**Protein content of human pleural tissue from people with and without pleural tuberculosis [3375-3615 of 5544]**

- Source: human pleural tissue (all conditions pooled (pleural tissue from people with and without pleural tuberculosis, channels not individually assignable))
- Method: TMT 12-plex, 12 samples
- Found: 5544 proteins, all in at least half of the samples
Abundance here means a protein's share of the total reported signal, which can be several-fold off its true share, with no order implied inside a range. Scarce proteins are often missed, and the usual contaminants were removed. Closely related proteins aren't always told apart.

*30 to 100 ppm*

| gene | protein name |
| --- | --- |
| AACS | Acetoacetyl-CoA synthetase |
| ABCB6 | ATP-binding cassette sub-family B member 6 |
| ACOT11 | Acyl-coenzyme A thioesterase 11 |
| ACP1 | Low molecular weight phosphotyrosine protein phosphatase |
| ADAP2 | Arf-GAP with dual PH domain-containing protein 2 |
| ADIPOQ | Adiponectin |
| ADPRH | ADP-ribosylhydrolase ARH1 |
| ALG1 | Chitobiosyldiphosphodolichol beta-mannosyltransferase |
| ANGPTL4 | Angiopoietin-related protein 4 |
| ARAF | Serine/threonine-protein kinase A-Raf |
| ARFGAP1 | ADP-ribosylation factor GTPase-activating protein 1 |
| ARFIP1 | Arfaptin-1 |
| ARG1 | Arginase-1 |
| ARID4B | AT-rich interactive domain-containing protein 4B |
| ARMH3 | Armadillo-like helical domain-containing protein 3 |
| ATG9A | Autophagy-related protein 9A |
| ATP7B | Copper-transporting ATPase 2 |
| B4GALT1 | Beta-1,4-galactosyltransferase 1 |
| BID | BH3-interacting domain death agonist |
| BOP1 | Ribosome biogenesis protein BOP1 |
| BTF3 | Transcription factor BTF3 |
| C9orf72 | Guanine nucleotide exchange factor C9orf72 |
| CALCOCO1 | Calcium-binding and coiled-coil domain-containing protein 1 |
| CARM1 | Histone-arginine methyltransferase CARM1 |
| CCDC12 | Coiled-coil domain-containing protein 12 |
| CCDC134 | Coiled-coil domain-containing protein 134 |
| CCL18 | C-C motif chemokine 18 |
| CDC42BPA | Serine/threonine-protein kinase MRCK alpha |
| CDK17 | Cyclin-dependent kinase 17 |
| CEBPB | CCAAT/enhancer-binding protein beta |
| CEPT1 | Choline/ethanolaminephosphotransferase 1 |
| CFHR2 | Complement factor H-related protein 2 |
| CGGBP1 | CGG triplet repeat-binding protein 1 |
| CHKB | Choline/ethanolamine kinase |
| CLCN3 | H(+)/Cl(-) exchange transporter 3 |
| CLEC10A | C-type lectin domain family 10 member A |
| CLP1 | Polyribonucleotide 5'-hydroxyl-kinase Clp1 |
| CLPB | Mitochondrial disaggregase |
| CLSTN1 | Calsyntenin-1 |
| COL4A1 | Collagen alpha-1(IV) chain |
| COMMD10 | COMM domain-containing protein 10 |
| COPS7A | COP9 signalosome complex subunit 7a |
| COX5A | Cytochrome c oxidase subunit 5A, mitochondrial |
| CPQ | Carboxypeptidase Q |
| CRMP1 | Dihydropyrimidinase-related protein 1 |
| CSNK1G3 | Casein kinase I isoform gamma-3 |
| CSTF2 | Cleavage stimulation factor subunit 2 |
| CTBP1 | C-terminal-binding protein 1 |
| CTBS | Di-N-acetylchitobiase |
| CTCF | Transcriptional repressor CTCF |
| CYP1B1 | Cytochrome P450 1B1 |
| CYP7B1 | Cytochrome P450 7B1 |
| CYTH4 | Cytohesin-4 |
| DCTD | Deoxycytidylate deaminase |
| DCTN6 | Dynactin subunit 6 |
| DENND5A | DENN domain-containing protein 5A |
| DHCR7 | 7-dehydrocholesterol reductase |
| DNAJC17 | DnaJ homolog subfamily C member 17 |
| DNAJC21 | DnaJ homolog subfamily C member 21 |
| DNTTIP2 | Deoxynucleotidyltransferase terminal-interacting protein 2 |
| DPAGT1 | UDP-N-acetylglucosamine--dolichyl-phosphate N-acetylglucosaminephosphotransferase |
| DPP7 | Dipeptidyl peptidase 2 |
| DRAP1 | Dr1-associated corepressor |
| DTD1 | D-aminoacyl-tRNA deacylase 1 |
| EIF2AK4 | eIF-2-alpha kinase GCN2 |
| EIF2B3 | Translation initiation factor eIF2B subunit gamma |
| EIF3K | Eukaryotic translation initiation factor 3 subunit K |
| ENPP2 | Autotaxin |
| ERBIN | Erbin |
| EVI5 | Ecotropic viral integration site 5 protein homolog |
| EXOC6B | Exocyst complex component 6B |
| FAM32A | Protein FAM32A |
| FBXO6 | F-box only protein 6 |
| FCN3 | Ficolin-3 |
| FKBP1A | Peptidyl-prolyl cis-trans isomerase FKBP1A |
| FNBP4 | Formin-binding protein 4 |
| FPR1 | fMet-Leu-Phe receptor |
| FUNDC2 | FUN14 domain-containing protein 2 |
| GALK2 | N-acetylgalactosamine kinase |
| GCLM | Glutamate--cysteine ligase regulatory subunit |
| GGT2P | Inactive glutathione hydrolase 2 |
| GNA15 | Guanine nucleotide-binding protein subunit alpha-15 |
| GPHN | Gephyrin |
| GPS2 | G protein pathway suppressor 2 |
| GRAP2 | GRB2-related adapter protein 2 |
| GSDME | Gasdermin-E |
| GUCY1A1 | Guanylate cyclase soluble subunit alpha-1 |
| H2AZ2 | Histone H2A.V |
| HAAO | 3-hydroxyanthranilate 3,4-dioxygenase |
| HDGFL3 | Hepatoma-derived growth factor-related protein 3 |
| HEXIM1 | Protein HEXIM1 |
| HINT2 | Adenosine 5'-monophosphoramidase HINT2 |
| HLA-DPB1 | HLA class II histocompatibility antigen, DP beta 1 chain |
| HLA-F | HLA class I histocompatibility antigen, alpha chain F |
| HNRNPA0 | Heterogeneous nuclear ribonucleoprotein A0 |
| HSF1 | Heat shock factor protein 1 |
| HVCN1 | Voltage-gated hydrogen channel 1 |
| IDI1 | Isopentenyl-diphosphate Delta-isomerase 1 |
| IGFBP5 | Insulin-like growth factor-binding protein 5 |
| IKZF1 | DNA-binding protein Ikaros |
| INPP1 | Inositol polyphosphate 1-phosphatase |
| INTS6 | Integrator complex subunit 6 |
| IPO4 | Importin-4 |
| ISY1 | Pre-mRNA-splicing factor ISY1 homolog |
| JAK2 | Tyrosine-protein kinase JAK2 |
| JCAD | Junctional cadherin 5-associated protein |
| JCHAIN | Immunoglobulin J chain |
| KIAA1217 | Sickle tail protein homolog |
| KIF1C | Kinesin-like protein KIF1C |
| KRR1 | KRR1 small subunit processome component homolog |
| LIMK1 | LIM domain kinase 1 |
| LLGL1 | Lethal(2) giant larvae protein homolog 1 |
| LSM12 | Protein LSM12 |
| LSM14A | Protein LSM14 homolog A |
| LYSMD2 | LysM and putative peptidoglycan-binding domain-containing protein 2 |
| LYVE1 | Lymphatic vessel endothelial hyaluronic acid receptor 1 |
| MAN2B2 | Epididymis-specific alpha-mannosidase |
| MAP3K5 | Mitogen-activated protein kinase kinase kinase 5 |
| MARCHF5 | E3 ubiquitin-protein ligase MARCHF5 |
| MARCKSL1 | MARCKS-related protein |
| MCM7 | DNA replication licensing factor MCM7 |
| MDN1 | Midasin |
| MEAK7 | MTOR-associated protein MEAK7 |
| MERTK | Tyrosine-protein kinase Mer |
| MGAM | Maltase-glucoamylase |
| MINPP1 | Multiple inositol polyphosphate phosphatase 1 |
| MIX23 | Protein MIX23 |
| MMAA | Methylmalonic aciduria type A protein, mitochondrial |
| MOB2 | MOB kinase activator 2 |
| MRPL11 | Large ribosomal subunit protein uL11m |
| MRPS22 | Small ribosomal subunit protein mS22 |
| MRPS9 | Small ribosomal subunit protein uS9m |
| MSH2 | DNA mismatch repair protein Msh2 |
| MTR | Methionine synthase |
| MVD | Diphosphomevalonate decarboxylase |
| MYG1 | MYG1 exonuclease |
| NAA20 | N-alpha-acetyltransferase 20 |
| NAA25 | N-alpha-acetyltransferase 25, NatB auxiliary subunit |
| NAGA | Alpha-N-acetylgalactosaminidase |
| NAT1 | Arylamine N-acetyltransferase 1 |
| NDC1 | Nucleoporin NDC1 |
| NDUFA4L2 | NADH dehydrogenase [ubiquinone] 1 alpha subcomplex subunit 4-like 2 |
| NEDD4L | E3 ubiquitin-protein ligase NEDD4-like |
| NELFA | Negative elongation factor A |
| NF2 | Merlin |
| NME7 | Nucleoside diphosphate kinase homolog 7 |
| NPTN | Neuroplastin |
| NTPCR | Cancer-related nucleoside-triphosphatase |
| NUFIP2 | FMR1-interacting protein NUFIP2 |
| OCIAD2 | OCIA domain-containing protein 2 |
| OLFM4 | Olfactomedin-4 |
| OSBPL2 | Oxysterol-binding protein-related protein 2 |
| PADI4 | Protein-arginine deiminase type-4 |
| PAK1 | Serine/threonine-protein kinase PAK 1 |
| PAPOLA | Poly(A) polymerase alpha |
| PCNT | Pericentrin |
| PDCL | Phosducin-like protein |
| PIK3CG | Phosphatidylinositol 4,5-bisphosphate 3-kinase catalytic subunit gamma isoform |
| PLPBP | Pyridoxal phosphate homeostasis protein |
| PNPO | Pyridoxine-5'-phosphate oxidase |
| PODN | Podocan |
| POLR1C | DNA-directed RNA polymerases I and III subunit RPAC1 |
| PON3 | Serum paraoxonase/lactonase 3 |
| PPBP | Platelet basic protein |
| PPM1F | Protein phosphatase 1F |
| PPP6R1 | Serine/threonine-protein phosphatase 6 regulatory subunit 1 |
| PRPF38A | Pre-mRNA-splicing factor 38A |
| PRPSAP1 | Phosphoribosyl pyrophosphate synthase-associated protein 1 |
| PUS1 | Pseudouridylate synthase 1 homolog |
| QTRT1 | Queuine tRNA-ribosyltransferase catalytic subunit 1 |
| RAB11FIP1 | Rab11 family-interacting protein 1 |
| RAB33B | Ras-related protein Rab-33B |
| RAB34 | Ras-related protein Rab-34 |
| RALA | Ras-related protein Ral-A |
| RALBP1 | RalA-binding protein 1 |
| RALGAPA2 | Ral GTPase-activating protein subunit alpha-2 |
| RALGAPB | Ral GTPase-activating protein subunit beta |
| RANBP9 | Ran-binding protein 9 |
| RBBP5 | Retinoblastoma-binding protein 5 |
| RCOR1 | REST corepressor 1 |
| RMC1 | Regulator of MON1-CCZ1 complex |
| RNF214 | RING finger protein 214 |
| RNF31 | E3 ubiquitin-protein ligase RNF31 |
| RPS15 | Small ribosomal subunit protein uS19 |
| RPS20 | Small ribosomal subunit protein uS10 |
| RPS23 | Small ribosomal subunit protein uS12 |
| RRAS2 | Ras-related protein R-Ras2 |
| RSBN1L | Lysine-specific demethylase RSBN1L |
| SASH3 | SAM and SH3 domain-containing protein 3 |
| SCAF1 | Splicing factor, arginine/serine-rich 19 |
| SCAMP4 | Secretory carrier-associated membrane protein 4 |
| SCIN | Scinderin |
| SCO1 | Protein SCO1 homolog, mitochondrial |
| SEC14L2 | SEC14-like protein 2 |
| SELENOH | Selenoprotein H |
| SELENOS | Selenoprotein S |
| SHBG | Sex hormone-binding globulin |
| SIGLEC7 | Sialic acid-binding Ig-like lectin 7 |
| SIKE1 | Suppressor of IKBKE 1 |
| SIL1 | Nucleotide exchange factor SIL1 |
| SLC2A3 | Solute carrier family 2, facilitated glucose transporter member 3 |
| SLC9A1 | Sodium/hydrogen exchanger 1 |
| SNRPA | U1 small nuclear ribonucleoprotein A |
| SNRPD1 | Small nuclear ribonucleoprotein Sm D1 |
| SNX15 | Sorting nexin-15 |
| SP100 | Nuclear autoantigen Sp-100 |
| SRFBP1 | Serum response factor-binding protein 1 |
| SRPX2 | Sushi repeat-containing protein SRPX2 |
| STRN4 | Striatin-4 |
| STX3 | Syntaxin-3 |
| TARS2 | Threonine--tRNA ligase, mitochondrial |
| TBL1XR1 | F-box-like/WD repeat-containing protein TBL1XR1 |
| THY1 | Thy-1 membrane glycoprotein |
| TM6SF1 | Transmembrane 6 superfamily member 1 |
| TMCC3 | Transmembrane and coiled-coil domain protein 3 |
| TNFSF13 | Tumor necrosis factor ligand superfamily member 13 |
| TOR1AIP2 | Torsin-1A-interacting protein 2 |
| TRADD | Tumor necrosis factor receptor type 1-associated DEATH domain protein |
| TRAFD1 | TRAF-type zinc finger domain-containing protein 1 |
| TRAM1 | Translocating chain-associated membrane protein 1 |
| TRIM56 | E3 ubiquitin-protein ligase TRIM56 |
| TRPV2 | Transient receptor potential cation channel subfamily V member 2 |
| TST | Thiosulfate sulfurtransferase |
| TUBG1 | Tubulin gamma-1 chain |
| TUBGCP3 | Gamma-tubulin complex component 3 |
| UBAC1 | Ubiquitin-associated domain-containing protein 1 |
| UBR7 | Putative E3 ubiquitin-protein ligase UBR7 |
| UBXN6 | UBX domain-containing protein 6 |
| USP11 | Ubiquitin carboxyl-terminal hydrolase 11 |
| UTP15 | U3 small nucleolar RNA-associated protein 15 homolog |
| UVRAG | UV radiation resistance-associated gene protein |
| VASN | Vasorin |
| VIRMA | Protein virilizer homolog |
| VKORC1L1 | Vitamin K epoxide reductase complex subunit 1-like protein 1 |
| VPS13B | Intermembrane lipid transfer protein VPS13B |
| VPS41 | Vacuolar protein sorting-associated protein 41 homolog |
| WDR13 | WD repeat-containing protein 13 |
| ZC3HC1 | Zinc finger C3HC-type protein 1 |
| ZFYVE1 | Zinc finger FYVE domain-containing protein 1 |
| ZNF330 | Zinc finger protein 330 |
| ZNF622 | Cytoplasmic 60S subunit biogenesis factor ZNF622 |